== Gprasp2 – G-protein coupled receptor-associated sorting protein 2 in Mus musculus ==

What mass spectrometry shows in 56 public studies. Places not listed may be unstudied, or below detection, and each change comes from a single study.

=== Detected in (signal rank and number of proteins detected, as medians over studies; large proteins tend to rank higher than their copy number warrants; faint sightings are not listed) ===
hypothalamus [rank 2400 of 6300 (5 studies, 2200 to 3800)]
cortical neurons [rank 3100 of 8600 (1 study)]
thalamus [rank 3200 of 8800 (1 study)]
embryo head [rank 3200 of 7400 (1 study)]
hippocampus [rank 2900 of 5200 (7 studies, 1300 to 4700)]
midbrain [rank 3100 of 5100 (1 study)]
retina [rank 3400 of 5900 (4 studies, 2100 to 4600)]
brain [rank 3900 of 6900 (11 studies, middle half 3200 to 4500)]
prefrontal cortex [rank 3400 of 5100 (1 study)]
ovary [rank 4200 of 7900 (1 study)]
dorsal root ganglion [rank 4500 of 8800 (2 studies, 4000 to 5000)]
striatum [rank 4500 of 8300 (2 studies, 4200 to 4900)]
cerebral cortex [rank 4100 of 6800 (3 studies, 2900 to 4600)]
embryonic stem cells [rank 4300 of 7000 (4 studies, 3000 to 4800)]
Neuro-2a cells [rank 4500 of 7200 (2 studies, 4100 to 4900)]
pancreatic islets [rank 5000 of 8500 (2 studies, 4200 to 5700)]
hippocampal neurons [rank 5000 of 8000 (1 study)]
forebrain [rank 4900 of 7600 (1 study)]
primary neurons [rank 5400 of 9200 (1 study)]
MIN6 cells [rank 5300 of 8300 (1 study)]
liver [rank 6200 of 11000 (1 study)]
kidney [rank 6500 of 11000 (1 study)]

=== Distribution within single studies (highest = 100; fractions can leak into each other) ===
brain 100, liver 29, kidney 26

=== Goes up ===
Lsd1 knockout vs wild type — mouse CCE embryonic stem cells — 1.3× (n=4)

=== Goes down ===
XO vs XX wild type — female 1.8 XX mouse embryonic stem cells — quantified only in XX wild type (n=6)
32 °C vs 37 °C, both in 350 mOsm/l medium — quiescent primary lung fibroblasts from mice, grown to confluence in culture — 1.4× (n=2)
spared nerve injury vs sham surgery, 14 days after — sciatic nerve of 4-week-old male mice — 1.7× (n=6)

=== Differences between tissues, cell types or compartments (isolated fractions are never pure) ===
kidney vs brain — Mus musculus — 3.9× lower (n=2)
liver vs brain — Mus musculus — 3.5× lower (n=2)